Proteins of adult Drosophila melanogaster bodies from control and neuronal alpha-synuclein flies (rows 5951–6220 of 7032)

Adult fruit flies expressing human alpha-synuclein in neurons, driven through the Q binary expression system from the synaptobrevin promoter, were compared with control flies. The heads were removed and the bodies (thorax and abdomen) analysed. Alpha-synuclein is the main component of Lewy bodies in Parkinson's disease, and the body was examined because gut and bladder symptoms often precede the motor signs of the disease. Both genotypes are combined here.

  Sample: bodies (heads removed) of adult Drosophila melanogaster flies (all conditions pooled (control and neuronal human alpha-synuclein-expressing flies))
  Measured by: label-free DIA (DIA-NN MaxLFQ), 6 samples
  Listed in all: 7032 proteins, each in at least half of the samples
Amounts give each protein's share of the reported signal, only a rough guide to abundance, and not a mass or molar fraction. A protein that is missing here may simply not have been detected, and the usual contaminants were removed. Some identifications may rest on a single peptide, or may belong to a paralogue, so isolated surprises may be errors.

Replication factor C subunit 2 (Rfc37) [Q9VX15]: 4 ppm; Zyx102 protein (Zyx) [Q9N675]: 4 ppm; Prolyl 3-hydroxylase sudestada1 (sud1) [Q9I7H9]: 4 ppm; Uncharacterized protein, isoform D (mdcds_4396) [Q9VQ53]: 4 ppm; Uncharacterized protein, isoform A (Dmel\CG42713) [M9MRN8]: 4 ppm; UBX domain-containing protein 7 (Dmel\CG8892) [Q7K4I5]: 4 ppm; Protein sevenless (sev) [P13368]: 4 ppm; non-specific serine/threonine protein kinase (anon-WO0257455.15) [Q9VPW3]: 4 ppm; GEO11848p1 (Dmel\CG30324) [Q058Z8]: 4 ppm; Protein shuttle craft (stc) [P40798]: 4 ppm; Negative elongation factor D (TH1) [Q24134]: 4 ppm; GEO11132p1 (BP1079) [Q6IGP4]: 4 ppm; RH08992p (BcDNA:RH08992) [Q8SXX0]: 4 ppm; Formin-like protein (Frl) [Q9VUC6]: 4 ppm; Cilia- and flagella-associated protein 91 (Dmel\CG15144) [Q9VJC4]: 4 ppm; RNA helicase (Rhau) [Q8SWT2]: 4 ppm; Protein salivary glands marred (sigmar) [Q7KVH9]: 4 ppm.
IP19808p (CG34039-RA) [A8E6W0]: 4 ppm; Transcription initiation factor IIE subunit beta (TfIIEbeta) [O96881]: 4 ppm; Protein pendolino (peo) [Q7K4V4]: 4 ppm; RE23868p (Dmel\CG6295) [Q9VB93]: 4 ppm; Uncharacterized protein (Dmel\CG17917) [Q9I7L3]: 4 ppm; Phosphatidylinositol 4-phosphate 5-kinase 59B, isoform G (PIP5K59B) [A0A6M3Q9L5]: 4 ppm; Suppressor-of-stellate-like protein (Ssl) [Q24536]: 4 ppm; Inositol polyphosphate 5-phosphatase E (INPP5E) [Q9VTW2]: 4 ppm; Bicaudal D-related protein homolog (BicDR) [Q8SWR2]: 4 ppm; Protein angel (angel) [Q24239]: 4 ppm; Uncharacterized protein, isoform E (Dmel\CG4678) [B7Z0Z5]: 4 ppm; Germ cell-expressed bHLH-PAS, isoform C (gce) [Q9VXW7]: 4 ppm; Coiled-coil domain-containing protein 93 (fidipidine) [A1ZAC7]: 4 ppm; GATOR2 complex protein Wdr59 (Wdr59) [Q9VKK2]: 4 ppm; CHK domain-containing protein (Dmel\CG31380) [Q8IMS4]: 4 ppm; Uncharacterized protein, isoform A (CG9487) [A8DYY0]: 4 ppm; Hermansky-Pudlak syndrome 4, isoform A (HPS4) [A1ZAX8]: 4 ppm.
RE31204p (Dmel\CG30094) [Q7JR99]: 4 ppm; Mediator of RNA polymerase II transcription subunit 23 (MED23) [Q9W1X7]: 4 ppm; DUF4201 domain-containing protein (Dmel\CG31231) [Q8IN79]: 4 ppm; LD31322p (Dmel\CG12301) [Q9VUR2]: 4 ppm; Methionyl-tRNA formyltransferase (Dmel\CG1750) [Q9V9Z0]: 4 ppm; Leucine-zipper-like transcriptional regulator 1 homolog (Lztr1) [Q9V410]: 4 ppm; General transcription and DNA repair factor IIH helicase subunit XPD (Xpd) [Q7KVP9]: 3.9 ppm; Uncharacterized protein (Dmel\CG2871) [Q9W4G9]: 3.9 ppm; Uncharacterized protein, isoform A (Dmel\CG13282) [Q9VJH1]: 3.9 ppm; Conserved oligomeric Golgi complex subunit 7 (Cog7) [Q9VAD6]: 3.9 ppm; E3 ubiquitin-protein ligase mind-bomb (mib1) [Q9VUX2]: 3.9 ppm; Cuticular protein 97Ea, isoform A (Cpr97Ea) [Q9VB82]: 3.9 ppm; Probable RNA polymerase II nuclear localization protein SLC7A6OS (fs(2)ltoPP43) [Q9VIR9]: 3.9 ppm; Integrator complex subunit 9 (IntS9) [Q95TS5]: 3.9 ppm; CG6130 protein (h-cup) [Q9VF68]: 3.9 ppm; GDP-fucose protein O-fucosyltransferase 2 (O-fut2) [Q9W589]: 3.9 ppm; Uncharacterized protein, isoform C (Dmel\CG15160) [X2JAA3]: 3.9 ppm.
YTH domain-containing protein 1 (Ythdc1) [Q9VZQ1]: 3.9 ppm; AT02038p (Dmel\CG13088) [Q8T4E7]: 3.9 ppm; LMBR1 domain-containing protein 2 homolog (CG8135) [Q8MRQ4]: 3.9 ppm; Tyrosine-protein kinase Abl (Abl) [P00522]: 3.9 ppm; HL07962p (Tango10) [Q7K187]: 3.9 ppm; LD28404p (Dmel\CG7168) [Q9VEB2]: 3.9 ppm; Farmer, isoform H (frm) [B7Z0B9]: 3.9 ppm; GEO08928p1 (Irbp18) [Q9VTE8]: 3.9 ppm; Leucine-rich repeat, isoform F (LRR) [A0A0B4KEE7]: 3.9 ppm; MIP34364p1 (Dmel\CG1724) [Q9VRF6]: 3.9 ppm; Protein LTV1 homolog (LTV1) [Q7KN79]: 3.9 ppm; Bruno 2, isoform E (bru2) [Q0E8R3]: 3.9 ppm; BcDNA.GH08420 (Dmel\CG9631) [Q9Y122]: 3.9 ppm; Inactive serine protease scarface (scaf) [Q7K5M0]: 3.9 ppm; Uncharacterized protein, isoform C (Dmel\CG8564) [M9PEV1]: 3.9 ppm; LD39211p (Dmel\CG14764) [Q7K0S1]: 3.9 ppm; Bazooka, isoform B (baz) [Q0KHR3]: 3.9 ppm.
GEO08823p1 (BcDNA:AT30770) [A0A4W0WZA6]: 3.9 ppm; tRNA (32-2'-O)-methyltransferase regulator THADA (THADA) [Q9VWB9]: 3.9 ppm; Cyclin-T (CycT) [O96433]: 3.9 ppm; Tubulin tyrosine ligase-like 4A, isoform D (TTLL4A) [Q8IPB2]: 3.9 ppm; GH27401p (HPS1) [Q7K3N1]: 3.9 ppm; UDP-sugar transporter UST74c (frc) [Q95YI5]: 3.8 ppm; Phospholipase A2 (Dmel\CG14507) [Q8IML0]: 3.8 ppm; Protein spaetzle (spz) [P48607]: 3.8 ppm; Unconventional prefoldin RPB5 interactor-like protein (uri) [Q9W148]: 3.8 ppm; LD37279p (Dmel\CG8032) [Q9VHN8]: 3.8 ppm; Transcription factor Jra (Jra) [P18289]: 3.8 ppm; Putative inactive tyrosine-protein kinase Wsck (Wsck) [P83097]: 3.8 ppm; Beclin-1-like protein (Atg6) [Q9VCE1]: 3.8 ppm; Protein misato (mst) [O01939]: 3.8 ppm; Locomotion-related protein Hikaru genki (hig) [Q09101]: 3.8 ppm; Uncharacterized protein, isoform F (Dmel\CG7255) [Q2PDY3]: 3.8 ppm; WD repeat-containing protein 20 homolog (Wdr20) [Q9VBC4]: 3.8 ppm.
Lethal (2) 05714, isoform B (l(2)05714) [Q8IPL4]: 3.8 ppm; Simjang, isoform E (simj) [M9PF79]: 3.8 ppm; GH13054p (Dmel\CG4995) [Q9VKZ5]: 3.8 ppm; Uncharacterized protein, isoform A (Dmel\CG8001) [Q9W091]: 3.8 ppm; Toucan, isoform A (toc) [Q9VQM0]: 3.8 ppm; UV radiation resistance-associated gene protein (Uvrag) [Q9VK07]: 3.8 ppm; LD10434p (Dmel\CG6769) [Q9VX08]: 3.8 ppm; Putative inactive polypeptide N-acetylgalactosaminyltransferase 11 (pgant11) [Q8IA41]: 3.8 ppm; Male-specific transcript 36Fa (Mst36Fa) [Q8INX4]: 3.8 ppm; Phosphatidylinositol-glycan biosynthesis class X protein (PIG-X) [A0A0B4LES9]: 3.8 ppm; ATP-dependent DNA helicase 2 subunit 1 (Irbp) [Q23976]: 3.8 ppm; GH07914p (BG:DS00941.11) [Q961T9]: 3.8 ppm; Rha (rha) [Q9VBR7]: 3.8 ppm; FI14214p (BcDNA:SD01241) [Q9VIJ3]: 3.8 ppm; Inhibitor of growth protein (Ing3) [Q9VWS0]: 3.8 ppm; GH27720p (ssp5) [Q9VGD8]: 3.8 ppm; Transcription initiation factor TFIID subunit 9 (Taf9) [Q27272]: 3.8 ppm.
Cuticular protein 50Cb (Cpr50Cb) [Q7K2P1]: 3.8 ppm; LD37241p (slif) [Q9VNP7]: 3.8 ppm; Enhancer of mRNA-decapping protein 3 (Edc3) [Q9VVI2]: 3.8 ppm; SD19533p (Snx16) [Q7JR96]: 3.8 ppm; CG9893 protein (DCTN3-p24) [Q9W1V8]: 3.8 ppm; Chorion transcription factor Cf2 (Cf2) [P20385]: 3.8 ppm; Transcription factor kayak, isoforms A/B/F (kay) [P21525]: 3.8 ppm; Uncharacterized protein, isoform B (CG9524) [A8DYY1]: 3.7 ppm; CHK domain-containing protein (CT29612) [Q9VBS4]: 3.7 ppm; Heat shock factor protein (Hsf) [P22813]: 3.7 ppm; LD36945p (Dmel\CG16812) [Q9VK18]: 3.7 ppm; Glutathione S-transferase C-terminal domain-containing protein homolog (CG10428) [Q9VJ34]: 3.7 ppm; AT07524p (Khk2) [Q8T4I0]: 3.7 ppm; Histone-lysine N-methyltransferase eggless (egg) [Q32KD2]: 3.7 ppm; Protein TIS11 (Tis11) [P47980]: 3.7 ppm; GEO02132p1 (BG:DS04862.2) [Q9VJP0]: 3.7 ppm; E3 ubiquitin-protein ligase ZNRF1 (Dmel\CG14435) [Q9W3V3]: 3.7 ppm.
Vacuolar protein sorting-associated protein 16B (Vps16B) [Q9VAG4]: 3.7 ppm; ESCRT-I complex subunit MVB12A (Mvb12) [Q9VWY7]: 3.7 ppm; Guanine nucleotide-binding protein subunit alpha homolog (cta) [P25157]: 3.7 ppm; IP21505p (Dmel\CG11369) [Q9I7W4]: 3.7 ppm; BcDNA.LD22910 (Usp1) [Q8I077]: 3.7 ppm; DDB1- and CUL4-associated factor 13 (Dmel\CG7275) [Q9VUN7]: 3.7 ppm; Probable histone-arginine methyltransferase CARMER (Art4) [Q9VH48]: 3.7 ppm; DNA-directed RNA polymerase subunit (Polr1H) [Q9VD81]: 3.7 ppm; FI08017p (Dmel\CG5111) [Q9VBQ3]: 3.7 ppm; Polypeptide N-acetylgalactosaminyltransferase 1 (Pgant1) [Q6WV20]: 3.7 ppm; Cytoplasmic tRNA 2-thiolation protein 1 (Ctu1) [Q7JWW5]: 3.7 ppm; Centaurin-gamma-1A (CenG1A) [Q9NGC3]: 3.7 ppm; GH07076p (anon-WO0140519.44) [Q9VTI2]: 3.7 ppm; GH05836p (Dmel\CG10139) [Q7K5M2]: 3.7 ppm; Argus, isoform A (aus) [Q9VDB7]: 3.7 ppm; AT07769p (Dmel\CG7542) [Q8T4A8]: 3.7 ppm; Transcriptional coactivator yorkie (yki) [Q45VV3]: 3.7 ppm.
Non-specific serine/threonine protein kinase (Sik3) [A1ZBC4]: 3.7 ppm; GH11358p (CG30279) [Q9W280]: 3.6 ppm; COMM domain-containing protein 10 homolog Vlet (Vlet) [Q9VYV9]: 3.6 ppm; FI19907p1 (Dmel\CG1571) [Q9W3L0]: 3.6 ppm; FI06405p (SP108) [Q9W453]: 3.6 ppm; Uncharacterized protein (Dmel\CG41561) [A8QI20]: 3.6 ppm; Uncharacterized protein, isoform B (Dmel\CG10600) [B7YZX6]: 3.6 ppm; Distracted, isoform B (dsd) [Q9VB20]: 3.6 ppm; Mediator of RNA polymerase II transcription subunit 18 (MED18) [Q9XZT1]: 3.6 ppm; Actin-like protein 53D (Arp53D) [P45891]: 3.6 ppm; Odorant-binding protein 83cd (Obp83cd) [Q9VNL1]: 3.6 ppm; Pi3K21B, isoform B (Pi3K21B) [Q7KTZ2]: 3.6 ppm; RE23670p (Dmel\CG10914) [Q8SZ15]: 3.6 ppm; Inactivation no afterpotential E, isoform E (inaE) [B7Z150]: 3.6 ppm; Tubulin-folding cofactor C (TBCC) [Q95TP0]: 3.6 ppm; Integrator complex subunit 6 (IntS6) [Q9W485]: 3.6 ppm; FI19356p1 (Dmel\CG14339) [Q9VPW5]: 3.6 ppm.
LD47550p (Dmel\CG1671) [Q7JQT9]: 3.6 ppm; ATP-dependent RNA helicase (CG6994) [Q8SY39]: 3.6 ppm; LD14127p (Polr1E) [Q9VE94]: 3.6 ppm; IP14417p1 (tbrd-1) [Q9VCG6]: 3.6 ppm; Protein phosphatase PTC7 homolog fig (fig) [Q9VAH4]: 3.6 ppm; UDP-glycosyltransferase family 37 member C2, isoform A (Ugt37C2) [Q9VJI0]: 3.6 ppm; Gamma-tubulin complex component 2 homolog (Grip84) [Q9XYP7]: 3.6 ppm; Non-specific serine/threonine protein kinase (dop) [Q9VUQ9]: 3.6 ppm; TATA-box-binding protein (Tbp) [P20227]: 3.6 ppm; DNA-directed RNA polymerase subunit (Polr3A) [A8JUY3]: 3.6 ppm; Helicase domino (dom) [Q9NDJ2]: 3.6 ppm; MIP21552p (Dmel\CG8197) [A1Z7N0]: 3.6 ppm; ARF GTPase-activating protein Git (Git) [Q95RG8]: 3.6 ppm; Histone deacetylase complex subunit SAP30 homolog (Sap30) [Q9VXB3]: 3.6 ppm; WD repeat-containing protein 55 homolog (Dmel\CG9799) [Q9VFV8]: 3.5 ppm; Negative cofactor 2alpha (NC2alpha) [Q9W2E3]: 3.5 ppm; Something that sticks like glue, isoform A (snama) [Q9XZ21]: 3.5 ppm.
LD07878p (Dmel\CG6928) [Q7K155]: 3.5 ppm; RNA polymerase II-associated factor 1 homolog (atms) [Q9VN55]: 3.5 ppm; AT22075p (Dmel\CG15406) [Q9VQN6]: 3.5 ppm; COesterase domain-containing protein (Dmel\CG10339) [Q9W1B3]: 3.5 ppm; SNF-related serine/threonine-protein kinase (Dmel\CG8485) [Q0E981]: 3.5 ppm; ABC transporter expressed in trachea, isoform A (Atet) [Q9VQY4]: 3.5 ppm; Nucleolar protein 16 (BcDNA:RE07994) [Q9V9U9]: 3.5 ppm; Synaptogyrin (Syngr) [Q7JYV2]: 3.5 ppm; Uncharacterized protein, isoform D (CG12167) [A0A0B4KF34]: 3.5 ppm; Chromatin modification-related protein MEAF6 (Eaf6) [Q9VRN3]: 3.5 ppm; Peptidase A1 domain-containing protein (Dmel\CG5860) [Q9VEK4]: 3.5 ppm; RE45108p (Dmel\CG4611) [Q9VRJ7]: 3.5 ppm; LD29161p (myo) [Q9V4F4]: 3.5 ppm; FI04485p (Dmel\CG17834) [Q9VLJ4]: 3.5 ppm; Heme O synthase (Cox10) [Q9VKZ1]: 3.5 ppm; CCR4-NOT transcription complex subunit 10 (Not10) [Q9V3G6]: 3.5 ppm; GEO12048p1 (Dmel\CG10822) [Q4QPW2]: 3.5 ppm.
HL05328p (lectin-24Db) [Q9VQX3]: 3.5 ppm; mRNA export factor Gle1 (Gle1) [Q9V4W1]: 3.5 ppm; Tubulin glycylase 3B (TTLL3B) [Q9VM92]: 3.5 ppm; Tectonin beta-propeller repeat-containing protein (Pex23) [Q9VWB0]: 3.5 ppm; RE13502p (carboxypeptidase b1) [Q9VS67]: 3.5 ppm; FI03450p (serp) [Q9VW34]: 3.5 ppm; Sin3A-associated protein 130, isoform C (Sap130) [Q8IQI0]: 3.5 ppm; GH18325p (Dmel\CG18568) [Q7K2Q5]: 3.5 ppm; FI21270p1 (Ktch) [Q9VA10]: 3.5 ppm; Double hit, isoform B (Dhit) [Q8T017]: 3.5 ppm; Pyridine nucleotide-disulfide oxidoreductase domain-containing protein 1 (Pyroxd1) [Q9VIP2]: 3.5 ppm; AT04270p (Dmel\CG7794) [Q9VED6]: 3.5 ppm; LD17962p (stwl) [Q9VUE5]: 3.5 ppm; Tousled-like kinase, isoform G (Tlk) [B7Z126]: 3.5 ppm; Nucleolar protein 12 (vito) [Q8SWS7]: 3.5 ppm; Protein asteroid (ast) [Q9VPW1]: 3.5 ppm; MIP11307p (CG34256-RA) [C5WLR9]: 3.5 ppm.
IP04855p (adf) [Q9VWR1]: 3.4 ppm; Exchange protein directly activated by cAMP, isoform E (Epac) [A1Z6P8]: 3.4 ppm; IP08601p (Dmel\CG32061) [Q9VT96]: 3.4 ppm; Venom dipeptidyl peptidase 4 (Dmel\CG11319) [X2J9P4]: 3.4 ppm; Uncharacterized protein, isoform H (Dmel\CG7518) [Q9VG05]: 3.4 ppm; Exosome complex component 10 homolog (Rrp6) [Q9VFF3]: 3.4 ppm; Protein sarah (sra) [Q9XZL8]: 3.4 ppm; DDB1- and CUL4-associated factor 11 homolog (Dmel\CG9945) [Q7JYQ4]: 3.4 ppm; Uncharacterized protein, isoform F (Dmel\CG42390) [A0A6H2EFV6]: 3.4 ppm; Uncharacterized protein, isoform D (Dmel\CG3744) [Q9VC19]: 3.4 ppm; MIP05773p (CG5584) [Q8IQS4]: 3.4 ppm; NRF domain-containing protein (Dmel\CG42329) [Q9VPZ4]: 3.4 ppm; Uncharacterized protein (Dmel\CG13008) [Q9VXC2]: 3.4 ppm; Odorant-binding protein 8a (Obp8a) [Q9W372]: 3.4 ppm; Rho GTPase-activating protein 100F (RhoGAP100F) [Q9V9S7]: 3.4 ppm; Vacuolar protein sorting-associated protein 11 homolog (Vps11) [Q8SX81]: 3.4 ppm; RE01528p (Dmel\CG4563) [Q9W171]: 3.4 ppm.
Alkyl transferase (Dhdds) [Q9W3M6]: 3.4 ppm; Probable chitinase 2 (Cht2) [Q9W092]: 3.4 ppm; Uncharacterized protein, isoform B (Dmel\CG8065) [Q9VT87]: 3.4 ppm; Bifunctional heparan sulfate N-deacetylase/N-sulfotransferase (sfl) [Q9V3L1]: 3.4 ppm; Uncharacterized protein, isoform A (Dmel\CG11663) [Q9W5C5]: 3.4 ppm; Survival motor neuron protein (Smn) [Q9VV74]: 3.4 ppm; Uncharacterized protein, isoform B (Dmel\CG16854) [M9ND65]: 3.4 ppm; RT01151p (CG13851) [Q9VD05]: 3.4 ppm; LD28763p (Pvf1) [Q9VWP6]: 3.4 ppm; Peroxidasin (Pxn) [Q9VZZ4]: 3.4 ppm; Uncharacterized protein, isoform E (CG14091) [R9PY60]: 3.4 ppm; Polybromo (polybromo) [Q9VC36]: 3.4 ppm; Tubulin tyrosine ligase-like 6A (TTLL6A) [A1ZBN5]: 3.4 ppm; Ephexin, isoform D (Exn) [Q9VVC6]: 3.3 ppm; Gbeta5 (Gbeta5) [Q9W3J1]: 3.3 ppm; Phosphomevalonate kinase (Pmvk) [Q9VIT2]: 3.3 ppm; O-phosphoseryl-tRNA(Sec) selenium transferase (SecS) [Q9VNE3]: 3.3 ppm.
NAD(+) kinase (CG6152) [A1Z9F4]: 3.3 ppm; Protein pegasus (peg) [Q9VDG1]: 3.3 ppm; IP10158p (Dmel\CG7079) [Q9VDF7]: 3.3 ppm; Protein zwilch (Zwilch) [Q9VA00]: 3.3 ppm; BcDNA.GH08385 (BcDNA.GH08385) [Q9Y124]: 3.3 ppm; Mitochondrial import inner membrane translocase subunit Tim9 (Tim9a) [Q9VYD7]: 3.3 ppm; Eye-specific diacylglycerol kinase (rdgA) [Q09103]: 3.3 ppm; Protein spaetzle 3 (spz3) [Q9VLV7]: 3.3 ppm; Pebble, isoform B (pbl) [Q8IQ97]: 3.3 ppm; LD45906p (temp) [Q9W501]: 3.3 ppm; Focal adhesion kinase, isoform D (Fak) [B7YZL9]: 3.3 ppm; Protein anon-37Cs (anon-37Cs) [P18487]: 3.3 ppm; AT23003p (Dmel\CG8236) [Q9VHL9]: 3.3 ppm; 28S rRNA (uridine-N(3))-methyltransferase (ptch) [A1Z830]: 3.3 ppm; FI23334p1 (Ccdc13) [Q9VV90]: 3.3 ppm; LD05335p (ZnT41F) [Q8T0G1]: 3.3 ppm; E3 ubiquitin-protein ligase CBL (Cbl) [Q9VSK2]: 3.3 ppm.
N-alpha-acetyltransferase 30A (Naa30A) [Q95RC0]: 3.3 ppm; FI09604p (anon-WO0140519.251) [Q9VRC3]: 3.3 ppm; FI08810p (Dmel\CG11920) [Q9VBY2]: 3.3 ppm; NF-kappa-B inhibitor-interacting Ras-like protein (kappaB-Ras) [Q9V4L4]: 3.3 ppm; POU domain protein CF1A (vvl) [P16241]: 3.3 ppm; SCP domain-containing protein (anon-WO0140519.10) [Q9VY39]: 3.3 ppm; tRNA (adenine(58)-N(1))-methyltransferase catalytic subunit TRMT61A (Dmel\CG14544) [Q9VBH7]: 3.3 ppm; Protein nessun dorma (nesd) [Q9VIP0]: 3.3 ppm; Ubiquitin carboxyl-terminal hydrolase (Uch-L5R) [Q9VYQ3]: 3.3 ppm; Integrator complex subunit 5 (omd) [Q9VFS6]: 3.3 ppm; RE18811p (Dmel\CG12177) [Q9VYA1]: 3.3 ppm; HDC11369 (Dmel\CG33290) [Q7KTW1]: 3.3 ppm; Fra mauro, isoform F (frma) [Q9W4B8]: 3.3 ppm; Phosphatidylinositol-3-phosphate phosphatase (Dmel\CG3632) [Q7YU03]: 3.3 ppm; SD03629p (Gtpbp2) [Q960F7]: 3.3 ppm.